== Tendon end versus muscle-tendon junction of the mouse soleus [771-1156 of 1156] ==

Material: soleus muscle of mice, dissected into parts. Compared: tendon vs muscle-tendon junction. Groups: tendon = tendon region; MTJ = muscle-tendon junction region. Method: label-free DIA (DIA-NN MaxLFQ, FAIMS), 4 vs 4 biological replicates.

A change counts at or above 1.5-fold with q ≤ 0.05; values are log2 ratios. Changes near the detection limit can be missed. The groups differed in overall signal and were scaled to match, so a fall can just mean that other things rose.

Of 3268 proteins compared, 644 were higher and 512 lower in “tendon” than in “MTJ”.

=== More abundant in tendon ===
symbol	name	log2_ratio	same_direction_in
Zyx	Zyxin	+1.6	4/4
Arpc2	Actin-related protein 2/3 complex subunit 2	+1.6	4/4
Fam3c	Protein FAM3C	+1.6	4/4
Ankfy1	Rabankyrin-5	+1.6	3/3
Hprt1	Hypoxanthine-guanine phosphoribosyltransferase	+1.6	4/4
Apoh	Beta-2-glycoprotein 1	+1.6	4/4
Fgf2	Fibroblast growth factor 2	+1.6	4/4
Scpep1	Retinoid-inducible serine carboxypeptidase	+1.6	4/4
Pecam1	Platelet endothelial cell adhesion molecule	+1.6	4/4
Rpl22l1	Ribosomal protein eL22-like 1	+1.6	3/3
Sec11a	Signal peptidase complex catalytic subunit SEC11A	+1.6	4/4
Os9	Protein OS-9	+1.6	3/3
Snx9	Sorting nexin-9	+1.6	4/4
Cbr2	Carbonyl reductase [NADPH] 2	+1.6	4/4
Cpne1	Copine-1	+1.6	3/3
Add3	Gamma-adducin	+1.6	4/4
Gtf2i	General transcription factor II-I	+1.6	4/4
Exosc8	Exosome complex component RRP43	+1.6	3/3
Htra1	Serine protease HTRA1	+1.6	4/4
Bcap31	B-cell receptor-associated protein 31	+1.6	4/4
Fkbp9	Peptidyl-prolyl cis-trans isomerase FKBP9	+1.6	4/4
Dnase2	Deoxyribonuclease-2-alpha	+1.6	3/3
Gabpa	GA-binding protein alpha chain	+1.5	3/3
Thbs3	Thrombospondin-3	+1.5	4/4
Cfb	Complement factor B	+1.5	3/3
Myo1c	Unconventional myosin-Ic	+1.5	4/4
Cilp	Cartilage intermediate layer protein 1	+1.5	3/3
Vcan	Versican core protein	+1.5	4/4
Rab2a	Ras-related protein Rab-2A	+1.5	4/4
Smpdl3a	Cyclic GMP-AMP phosphodiesterase SMPDL3A	+1.5	4/4
Slc9a1	Sodium/hydrogen exchanger 1	+1.5	4/4
Dpep1	Dipeptidase 1	+1.5	4/4
Snx1	Sorting nexin-1	+1.5	4/4
Naga	Alpha-N-acetylgalactosaminidase	+1.5	4/4
Ppfibp1	Liprin-beta-1	+1.5	3/3
Akap12	A-kinase anchor protein 12	+1.5	4/4
Fga	Fibrinogen alpha chain	+1.5	4/4
Slc3a2	Amino acid transporter heavy chain SLC3A2	+1.5	4/4
Ddah2	Putative hydrolase DDAH2	+1.5	4/4
S100a13	Protein S100-A13	+1.5	4/4
Tst	Thiosulfate sulfurtransferase	+1.5	4/4
Rrbp1	Ribosome-binding protein 1	+1.5	4/4
Ftl1	Ferritin light chain 1	+1.5	4/4
Crtap	Cartilage-associated protein	+1.5	4/4
Hacl1	2-hydroxyacyl-CoA lyase 1	+1.5	4/4
Rbbp4	Histone-binding protein RBBP4	+1.5	4/4
Anxa5	Annexin A5	+1.5	4/4
Lman2	Vesicular integral-membrane protein VIP36	+1.5	4/4
Dab2	Disabled homolog 2	+1.5	4/4
Capns1	Calpain small subunit 1	+1.5	4/4
Hdgfl3	Hepatoma-derived growth factor-related protein 3	+1.5	4/4
Rad50	DNA repair protein RAD50	+1.5	3/3
Apoa1	Apolipoprotein A-I	+1.5	4/4
Tagln	Transgelin	+1.5	4/4
Sptbn1	Spectrin beta chain, non-erythrocytic 1	+1.5	4/4
Palm	Paralemmin-1	+1.5	4/4
Mrc2	C-type mannose receptor 2	+1.5	4/4
Exoc8	Exocyst complex component 8	+1.5	4/4
Rassf8	Ras association domain-containing protein 8	+1.4	4/4
Dhrs7	Dehydrogenase/reductase SDR family member 7	+1.4	4/4
Rab1a	Ras-related protein Rab-1A	+1.4	4/4
Ckap4	Cytoskeleton-associated protein 4	+1.4	4/4
Dpysl3	Dihydropyrimidinase-related protein 3	+1.4	4/4
Arrb1	Beta-arrestin-1	+1.4	4/4
Rcn3	Reticulocalbin-3	+1.4	4/4
Hspa12a	Heat shock 70 kDa protein 12A	+1.4	4/4
Hsp90b1	Endoplasmin	+1.4	4/4
Txndc5	Thioredoxin domain-containing protein 5	+1.4	4/4
Ephx1	Epoxide hydrolase 1	+1.4	4/4
Prpf8	Pre-mRNA-processing-splicing factor 8	+1.4	4/4
Hdgfl2	Hepatoma-derived growth factor-related protein 2	+1.4	3/3
Aldh18a1	Delta-1-pyrroline-5-carboxylate synthase	+1.4	3/3
Ruvbl1	RuvB-like 1	+1.4	4/4
Itih3	Inter-alpha-trypsin inhibitor heavy chain H3	+1.4	4/4
Ehd1	EH domain-containing protein 1	+1.4	4/4
Top2b	DNA topoisomerase 2-beta	+1.4	4/4
Ndrg1	Protein NDRG1	+1.4	4/4
Tmem30a	Cell cycle control protein 50A	+1.4	4/4
Pdia4	Protein disulfide-isomerase A4	+1.4	4/4
Ywhab	14-3-3 protein beta/alpha	+1.4	4/4
H1-1	Histone H1.1	+1.4	4/4
Ralb	Ras-related protein Ral-B	+1.4	4/4
Cd34	Hematopoietic progenitor cell antigen CD34	+1.4	4/4
Hk1	Hexokinase-1	+1.4	4/4
Epb41l2	Band 4.1-like protein 2	+1.4	4/4
Cspg4	Chondroitin sulfate proteoglycan 4	+1.4	3/3
Lmna	Prelamin-A/C	+1.4	4/4
Myoc	Myocilin	+1.4	4/4
Kank2	KN motif and ankyrin repeat domain-containing protein 2	+1.4	4/4
Nid2	Nidogen-2	+1.4	4/4
Rpn1	Dolichyl-diphosphooligosaccharide--protein glycosyltransferase subunit 1	+1.3	4/4
Sec23a	Protein transport protein Sec23A	+1.3	4/4
Ap2b1	AP-2 complex subunit beta	+1.3	4/4
Samhd1	Deoxynucleoside triphosphate triphosphohydrolase SAMHD1	+1.3	4/4
Coro1b	Coronin-1B	+1.3	4/4
Hbb-b2	Hemoglobin subunit beta-2	+1.3	4/4
Dnajc9	DnaJ homolog subfamily C member 9	+1.3	3/3
Dnajc10	DnaJ homolog subfamily C member 10	+1.3	4/4
Calr	Calreticulin	+1.3	4/4
Vat1	Synaptic vesicle membrane protein VAT-1 homolog	+1.3	4/4
Glyr1	Cytokine-like nuclear factor N-PAC	+1.3	4/4
Flot2	Flotillin-2	+1.3	4/4
Numa1	Nuclear mitotic apparatus protein 1	+1.3	4/4
Mxra7	Matrix-remodeling-associated protein 7	+1.3	4/4
Sec31a	Protein transport protein Sec31A	+1.3	4/4
Smarcc2	SWI/SNF complex subunit SMARCC2	+1.3	4/4
Hbb-b1	Hemoglobin subunit beta-1	+1.3	4/4
Znf512	Zinc finger protein 512	+1.3	4/4
Lrpap1	Alpha-2-macroglobulin receptor-associated protein	+1.3	4/4
Smarca5	SWI/SNF-related matrix-associated actin-dependent regulator of chromatin subfamily A member 5	+1.3	4/4
Gna11	Guanine nucleotide-binding protein subunit alpha-11	+1.3	4/4
Sun1	SUN domain-containing protein 1	+1.3	4/4
Cyb5b	Cytochrome b5 type B	+1.3	4/4
Aebp1	Adipocyte enhancer-binding protein 1	+1.2	4/4
Flnb	Filamin-B	+1.2	4/4
Arl8b	ADP-ribosylation factor-like protein 8B	+1.2	4/4
Hnrnpul1	Heterogeneous nuclear ribonucleoprotein U-like protein 1	+1.2	4/4
Anxa3	Annexin A3	+1.2	4/4
Trappc12	Trafficking protein particle complex subunit 12	+1.2	4/4
Snx2	Sorting nexin-2	+1.2	4/4
Abca8b	ABC-type organic anion transporter ABCA8B	+1.2	4/4
Zmpste24	CAAX prenyl protease 1 homolog	+1.2	4/4
Slc25a13	Electrogenic aspartate/glutamate antiporter SLC25A13, mitochondrial	+1.2	4/4
Tnks1bp1	182 kDa tankyrase-1-binding protein	+1.2	4/4
Parva	Alpha-parvin	+1.2	4/4
Vcl	Vinculin	+1.2	4/4
Uba2	SUMO-activating enzyme subunit 2	+1.2	4/4
Chchd6	MICOS complex subunit Mic25	+1.2	4/4
Fdps	Farnesyl pyrophosphate synthase	+1.2	3/3
Gstt1	Glutathione S-transferase theta-1	+1.2	4/4
Pgm2	Phosphopentomutase	+1.2	4/4
Col6a2	Collagen alpha-2(VI) chain	+1.2	4/4
Ppt1	Palmitoyl-protein thioesterase 1	+1.2	4/4
Dnajc16	DnaJ homolog subfamily C member 16	+1.2	4/4
Serpinf1	Pigment epithelium-derived factor	+1.2	4/4
Vps29	Vacuolar protein sorting-associated protein 29	+1.2	3/3
Rap1b	Ras-related protein Rap-1b	+1.2	4/4
Dhx9	ATP-dependent RNA helicase A	+1.2	4/4
Lima1	LIM domain and actin-binding protein 1	+1.2	4/4
Cyb5r3	NADH-cytochrome b5 reductase 3	+1.2	4/4
Septin5	Septin-5	+1.2	4/4
Aldh9a1	4-trimethylaminobutyraldehyde dehydrogenase	+1.2	4/4
Idh1	Isocitrate dehydrogenase [NADP] cytoplasmic	+1.2	4/4
Fkbp7	Peptidyl-prolyl cis-trans isomerase FKBP7	+1.1	4/4
Xdh	Xanthine dehydrogenase/oxidase	+1.1	4/4
Canx	Calnexin	+1.1	4/4
Ergic1	Endoplasmic reticulum-Golgi intermediate compartment protein 1	+1.1	4/4
Marcks	Myristoylated alanine-rich C-kinase substrate	+1.1	4/4
Ctnnd1	Catenin delta-1	+1.1	4/4
Niban1	Protein Niban 1	+1.1	4/4
Erp44	Endoplasmic reticulum resident protein 44	+1.1	4/4
Cyfip1	Cytoplasmic FMR1-interacting protein 1	+1.1	4/4
Sh3kbp1	SH3 domain-containing kinase-binding protein 1	+1.1	4/4
Itga6	Integrin alpha-6	+1.1	4/4
Hexa	Beta-hexosaminidase subunit alpha	+1.1	4/4
Mtarc2	Mitochondrial amidoxime reducing component 2	+1.1	4/4
Aprt	Adenine phosphoribosyltransferase	+1.1	4/4
Tmpo	Lamina-associated polypeptide 2, isoforms beta/delta/epsilon/gamma	+1.1	4/4
Mndal	Myeloid cell nuclear differentiation antigen-like protein	+1.1	4/4
Sptan1	Spectrin alpha chain, non-erythrocytic 1	+1.1	4/4
Rab18	Ras-related protein Rab-18	+1.1	4/4
Vps26b	Vacuolar protein sorting-associated protein 26B	+1.1	4/4
Nfkb1	Nuclear factor NF-kappa-B p105 subunit	+1.1	4/4
Lifr	Leukemia inhibitory factor receptor	+1.1	4/4
Sec22b	Vesicle-trafficking protein SEC22b	+1.1	4/4
Cav1	Caveolin-1	+1.1	4/4
Rcn1	Reticulocalbin-1	+1.1	4/4
Cav2	Caveolin-2	+1.1	4/4
Ap3d1	AP-3 complex subunit delta-1	+1.1	4/4
Eftud2	116 kDa U5 small nuclear ribonucleoprotein component	+1.1	4/4
Erlin1	Erlin-1	+1.1	3/3
Alg5	Dolichyl-phosphate beta-glucosyltransferase	+1.1	3/3
Scarb2	Lysosome membrane protein 2	+1.1	4/4
Hspa14	Heat shock 70 kDa protein 14	+1.1	4/4
Cd2ap	CD2-associated protein	+1.1	4/4
Hba	Hemoglobin subunit alpha	+1.1	4/4
Psip1	PC4 and SFRS1-interacting protein	+1.1	4/4
Cbr3	Carbonyl reductase [NADPH] 3	+1.1	4/4
Hmgn5	High mobility group nucleosome-binding domain-containing protein 5	+1.1	4/4
Sri	Sorcin	+1.1	4/4
Sub1	Activated RNA polymerase II transcriptional coactivator p15	+1.1	4/4
Sh3gl1	Endophilin-A2	+1.0	4/4
Rab5a	Ras-related protein Rab-5A	+1.0	4/4
Entpd1	Ectonucleoside triphosphate diphosphohydrolase 1	+1.0	4/4
Mylk	Myosin light chain kinase, smooth muscle	+1.0	4/4
Copg1	Coatomer subunit gamma-1	+1.0	4/4
Gps1	COP9 signalosome complex subunit 1	+1.0	4/4
Trappc2l	Trafficking protein particle complex subunit 2-like protein	+1.0	4/4
Txndc12	Thioredoxin domain-containing protein 12	+1.0	4/4
Actr3	Actin-related protein 3	+1.0	4/4
Actb/Actg1	Actin, cytoplasmic 1	+1.0	4/4
Mccc1	Methylcrotonoyl-CoA carboxylase subunit alpha, mitochondrial	+1.0	4/4
Itih4	Inter alpha-trypsin inhibitor, heavy chain 4	+1.0	4/4
Macroh2a2	Core histone macro-H2A.2	+1.0	4/4
Raly	RNA-binding protein Raly	+1.0	4/4
Eif4a3	Eukaryotic initiation factor 4A-III	+1.0	4/4
Anp32b	Acidic leucine-rich nuclear phosphoprotein 32 family member B	+1.0	4/4
Hnrnpab	Heterogeneous nuclear ribonucleoprotein A/B	+1.0	4/4
B2m	Beta-2-microglobulin	+1.0	4/4
Hmgb2	High mobility group protein B2	+1.0	4/4
Dpysl2	Dihydropyrimidinase-related protein 2	+1.0	4/4
Hnrnpul2	Heterogeneous nuclear ribonucleoprotein U-like protein 2	+1.0	4/4
Pi4ka	Phosphatidylinositol 4-kinase alpha	+1.0	4/4
Sec23ip	SEC23-interacting protein	+1.0	4/4
H2az1/H2az2	Histone H2A.Z	+1.0	4/4
Eps15	Epidermal growth factor receptor substrate 15	+1.0	4/4
Pdia3	Protein disulfide-isomerase A3	+1.0	4/4
Pycr2	Pyrroline-5-carboxylate reductase 2	+1.0	4/4
Pitpnb	Phosphatidylinositol transfer protein beta isoform	+1.0	4/4
S100a11	Protein S100-A11	+1.0	4/4
Serpinb1a	Leukocyte elastase inhibitor A	+1.0	4/4
U2surp	U2 snRNP-associated SURP motif-containing protein	+1.0	4/4
Snrpa1	U2 small nuclear ribonucleoprotein A'	+1.0	4/4
Myh11	Myosin-11	+1.0	4/4
Pygb	Glycogen phosphorylase, brain form	+1.0	4/4
Trim28	Transcription intermediary factor 1-beta	+0.9	4/4
Apmap	Adipocyte plasma membrane-associated protein	+0.9	4/4
Myh9	Myosin-9	+0.9	4/4
Pcyox1	Prenylcysteine oxidase 1	+0.9	4/4
Arpc4	Actin-related protein 2/3 complex subunit 4	+0.9	4/4
Angptl7	Angiopoietin-related protein 7	+0.9	4/4
Hip1	Huntingtin-interacting protein 1	+0.9	4/4
Actn4	Alpha-actinin-4	+0.9	4/4
Itgb1	Integrin beta-1	+0.9	4/4
Magoh/Magohb	Protein mago nashi homolog	+0.9	4/4
Map1b	Microtubule-associated protein 1B	+0.9	4/4
Mapk3	Mitogen-activated protein kinase 3	+0.9	4/4
P4ha1	Prolyl 4-hydroxylase subunit alpha-1	+0.9	4/4
Hspa5	Endoplasmic reticulum chaperone BiP	+0.9	4/4
Tmed9	Transmembrane emp24 domain-containing protein 9	+0.9	4/4
Tmed10	Transmembrane emp24 domain-containing protein 10	+0.9	4/4
Arpc5	Actin-related protein 2/3 complex subunit 5	+0.9	4/4
Pabpc1	Polyadenylate-binding protein 1	+0.9	4/4
Gnpat	Dihydroxyacetone phosphate acyltransferase	+0.9	4/4
Cenpv	Centromere protein V	+0.8	4/4
Asph	Aspartyl/asparaginyl beta-hydroxylase	+0.8	4/4
Fah	Fumarylacetoacetase	+0.8	4/4
Vars1	Valine--tRNA ligase	+0.8	4/4
Sypl1	Synaptophysin-like protein 1	+0.8	4/4
P4hb	Protein disulfide-isomerase	+0.8	4/4
Mtap	S-methyl-5'-thioadenosine phosphorylase	+0.8	4/4
Clta	Clathrin light chain A	+0.7	4/4

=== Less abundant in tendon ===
gene	protein	log2_ratio	same_direction_in
Nit2	Omega-amidase NIT2	-1.2	4/4
Glrx3	Glutaredoxin-3	-1.2	4/4
Ppid	Peptidyl-prolyl cis-trans isomerase D	-1.2	4/4
Aimp2	Aminoacyl tRNA synthase complex-interacting multifunctional protein 2	-1.2	3/3
Hmox2	Heme oxygenase 2	-1.2	4/4
Vwa8	von Willebrand factor A domain-containing protein 8	-1.2	4/4
Immt	MICOS complex subunit Mic60	-1.2	4/4
Tars1	Threonine--tRNA ligase 1, cytoplasmic	-1.2	4/4
Cmpk1	UMP-CMP kinase	-1.2	4/4
Supv3l1	ATP-dependent RNA helicase SUPV3L1, mitochondrial	-1.2	3/3
St13	Hsc70-interacting protein	-1.2	4/4
Gpd1l	Glycerol-3-phosphate dehydrogenase 1-like protein	-1.2	4/4
Tnnt3	Troponin T, fast skeletal muscle	-1.2	4/4
Tomm20	Mitochondrial import receptor subunit TOM20 homolog	-1.2	4/4
Plin4	Perilipin-4	-1.2	4/4
Eif4g2	Eukaryotic translation initiation factor 4 gamma 2	-1.2	4/4
Fyco1	FYVE and coiled-coil domain-containing protein 1	-1.2	4/4
Ufm1	Ubiquitin-fold modifier 1	-1.2	4/4
Dysf	Dysferlin	-1.2	4/4
Nmnat3	Nicotinamide/nicotinic acid mononucleotide adenylyltransferase 3	-1.2	3/3
Tppp3	Tubulin polymerization-promoting protein family member 3	-1.1	4/4
Armt1	Damage-control phosphatase ARMT1	-1.1	3/3
Ckmt2	Creatine kinase S-type, mitochondrial	-1.1	4/4
Hsdl2	Hydroxysteroid dehydrogenase-like protein 2	-1.1	4/4
Atp5pd	ATP synthase peripheral stalk subunit d, mitochondrial	-1.1	4/4
Afg1l	AFG1-like ATPase	-1.1	4/4
Mtm1	Myotubularin	-1.1	4/4
Cluh	Clustered mitochondria protein homolog	-1.1	4/4
Hars1	Histidine--tRNA ligase, cytoplasmic	-1.1	4/4
Myl2	Myosin regulatory light chain 2, ventricular/cardiac muscle isoform	-1.1	4/4
Ablim1	Actin-binding LIM protein 1	-1.1	4/4
Atp5f1d	ATP synthase F(1) complex subunit delta, mitochondrial	-1.1	4/4
Thoc3	THO complex subunit 3	-1.1	4/4
Mrpl21	Large ribosomal subunit protein bL21m	-1.1	3/3
Cox7a2	Cytochrome c oxidase subunit 7A2, mitochondrial	-1.1	4/4
Adsl	Adenylosuccinate lyase	-1.1	4/4
Mtr	Methionine synthase	-1.1	4/4
Tpm2	Tropomyosin beta chain	-1.1	4/4
Ndufab1	Acyl carrier protein, mitochondrial	-1.1	4/4
Msi2	RNA-binding protein Musashi homolog 2	-1.1	4/4
Akr1b1	Aldo-keto reductase family 1 member B1	-1.1	4/4
Hspa9	Stress-70 protein, mitochondrial	-1.1	4/4
Hagh	Hydroxyacylglutathione hydrolase, mitochondrial	-1.1	4/4
Bckdha	2-oxoisovalerate dehydrogenase subunit alpha, mitochondrial	-1.1	4/4
Gys1	Glycogen [starch] synthase, muscle	-1.1	4/4
Tsfm	Elongation factor Ts, mitochondrial	-1.1	4/4
Btf3	Transcription factor BTF3	-1.1	4/4
Rpl31	Large ribosomal subunit protein eL31	-1.1	4/4
Ttn	Titin	-1.1	4/4
Lap3	Cytosol aminopeptidase	-1.1	4/4
Eif2s2	Eukaryotic translation initiation factor 2 subunit 2	-1.1	4/4
Fundc2	FUN14 domain-containing protein 2	-1.1	4/4
Mdh2	Malate dehydrogenase, mitochondrial	-1.1	4/4
Gpi	Glucose-6-phosphate isomerase	-1.1	4/4
Hadh	Hydroxyacyl-coenzyme A dehydrogenase, mitochondrial	-1.1	4/4
Coq3	Ubiquinone biosynthesis O-methyltransferase, mitochondrial	-1.1	4/4
Aimp1	Aminoacyl tRNA synthase complex-interacting multifunctional protein 1	-1.1	4/4
Fxyd1	Phospholemman	-1.1	3/3
Dnaja3	DnaJ homolog subfamily A member 3, mitochondrial	-1.1	4/4
Eef1a2	Elongation factor 1-alpha 2	-1.1	4/4
Gstk1	Glutathione S-transferase kappa 1	-1.1	4/4
Coq5	2-methoxy-6-polyprenyl-1,4-benzoquinol methylase, mitochondrial	-1.1	4/4
Vapb	Vesicle-associated membrane protein-associated protein B	-1.1	4/4
Hsph1	Heat shock protein 105 kDa	-1.1	4/4
Acat1	Acetyl-CoA acetyltransferase, mitochondrial	-1.1	4/4
Flnc	Filamin-C	-1.1	4/4
Oplah	5-oxoprolinase	-1.1	4/4
Cops7a	COP9 signalosome complex subunit 7a	-1.1	4/4
Ybx1	Y-box-binding protein 1	-1.0	4/4
Rpl15	Large ribosomal subunit protein eL15	-1.0	4/4
Cbx3	Chromobox protein homolog 3	-1.0	3/3
Rpl18a	Large ribosomal subunit protein eL20	-1.0	4/4
Bag2	BAG family molecular chaperone regulator 2	-1.0	4/4
Stip1	Stress-induced-phosphoprotein 1	-1.0	4/4
Strap	Serine-threonine kinase receptor-associated protein	-1.0	4/4
Hmgcl	Hydroxymethylglutaryl-CoA lyase, mitochondrial	-1.0	4/4
Hibadh	3-hydroxyisobutyrate dehydrogenase, mitochondrial	-1.0	4/4
Arfgap2	ADP-ribosylation factor GTPase-activating protein 2	-1.0	4/4
Csnk2b	Casein kinase II subunit beta	-1.0	4/4
Tomm34	Mitochondrial import receptor subunit TOM34	-1.0	4/4
Nampt	Nicotinamide phosphoribosyltransferase	-1.0	4/4
Ndufa1	NADH dehydrogenase [ubiquinone] 1 alpha subcomplex subunit 1	-1.0	4/4
Diaph1	Protein diaphanous homolog 1	-1.0	4/4
Dnajb4	DnaJ homolog subfamily B member 4	-1.0	4/4
Hdhd5	Haloacid dehalogenase-like hydrolase domain-containing 5	-1.0	4/4
Coq6	Ubiquinone biosynthesis monooxygenase COQ6, mitochondrial	-1.0	4/4
Eprs1	Bifunctional glutamate/proline--tRNA ligase	-1.0	4/4
Napg	Gamma-soluble NSF attachment protein	-1.0	4/4
Auh	Methylglutaconyl-CoA hydratase, mitochondrial	-1.0	4/4
Pex19	Peroxisomal biogenesis factor 19	-1.0	4/4
Tiprl	TIP41-like protein	-1.0	4/4
Eci2	Enoyl-CoA delta isomerase 2	-1.0	4/4
Aco2	Aconitate hydratase, mitochondrial	-1.0	4/4
Nedd8	Ubiquitin-like protein NEDD8	-1.0	4/4
Pfdn5	Prefoldin subunit 5	-1.0	4/4
Lactb	Serine beta-lactamase-like protein LACTB, mitochondrial	-1.0	4/4
Rps20	Small ribosomal subunit protein uS10	-1.0	4/4
Atg3	Ubiquitin-like-conjugating enzyme ATG3	-1.0	4/4
Gars1	Glycine--tRNA ligase	-1.0	4/4
Gfm1	Elongation factor G, mitochondrial	-1.0	4/4
Acaa2	3-ketoacyl-CoA thiolase, mitochondrial	-1.0	4/4
Kgd4	Alpha-ketoglutarate dehydrogenase component 4	-1.0	4/4
Impa1	Inositol monophosphatase 1	-1.0	4/4
Mthfd1	C-1-tetrahydrofolate synthase, cytoplasmic	-1.0	4/4
Phkb	Phosphorylase b kinase regulatory subunit beta	-1.0	4/4
Ubxn1	UBX domain-containing protein 1	-1.0	4/4
Impdh2	Inosine-5'-monophosphate dehydrogenase 2	-1.0	4/4
Ckap5	Cytoskeleton-associated protein 5	-1.0	4/4
Etfb	Electron transfer flavoprotein subunit beta	-1.0	4/4
Ndufb10	NADH dehydrogenase [ubiquinone] 1 beta subcomplex subunit 10	-1.0	4/4
Hspe1	10 kDa heat shock protein, mitochondrial	-1.0	4/4
Stim1	Stromal interaction molecule 1	-0.9	4/4
Chmp2a	Charged multivesicular body protein 2a	-0.9	4/4
Nploc4	Nuclear protein localization protein 4 homolog	-0.9	4/4
Acadvl	Very long-chain specific acyl-CoA dehydrogenase, mitochondrial	-0.9	4/4
Lnpk	Endoplasmic reticulum junction formation protein lunapark	-0.9	4/4
Snta1	Alpha-1-syntrophin	-0.9	4/4
Glod4	Glyoxalase domain-containing protein 4	-0.9	4/4
Rpl21	Large ribosomal subunit protein eL21	-0.9	4/4
Vapa	Vesicle-associated membrane protein-associated protein A	-0.9	4/4
Rpl29	Large ribosomal subunit protein eL29	-0.9	4/4
Pdhx	Pyruvate dehydrogenase protein X component, mitochondrial	-0.9	4/4
Glo1	Lactoylglutathione lyase	-0.9	4/4
Atp6v1b2	V-type proton ATPase subunit B, brain isoform	-0.9	4/4
Arl6ip5	PRA1 family protein 3	-0.9	4/4
Synm	Synemin	-0.9	4/4
Strip1	Striatin-interacting protein 1	-0.9	4/4
Ndufb4	NADH dehydrogenase [ubiquinone] 1 beta subcomplex subunit 4	-0.9	4/4
Decr1	2,4-dienoyl-CoA reductase [(3E)-enoyl-CoA-producing], mitochondrial	-0.8	4/4
Prkar2a	cAMP-dependent protein kinase type II-alpha regulatory subunit	-0.8	4/4
Hsd17b8	(3R)-3-hydroxyacyl-CoA dehydrogenase	-0.8	4/4
Hspa1b/Hspa1a	Heat shock 70 kDa protein 1B	-0.8	4/4
Ndufaf4	NADH dehydrogenase [ubiquinone] 1 alpha subcomplex assembly factor 4	-0.8	4/4
Dnm1l	Dynamin-1-like protein	-0.8	4/4
Csde1	Cold shock domain-containing protein E1	-0.8	4/4
Ak1	Adenylate kinase isoenzyme 1	-0.8	4/4
Mrps25	Small ribosomal subunit protein mS25	-0.8	4/4
Grpel1	GrpE protein homolog 1, mitochondrial	-0.8	4/4
Psmd6	26S proteasome non-ATPase regulatory subunit 6	-0.8	4/4
Hspd1	60 kDa heat shock protein, mitochondrial	-0.8	4/4
Pgls	6-phosphogluconolactonase	-0.8	4/4
Opa1	Dynamin-like GTPase OPA1, mitochondrial	-0.7	4/4
Kif5b	Kinesin-1 heavy chain	-0.7	4/4
Psmc3	26S proteasome regulatory subunit 6A	-0.7	4/4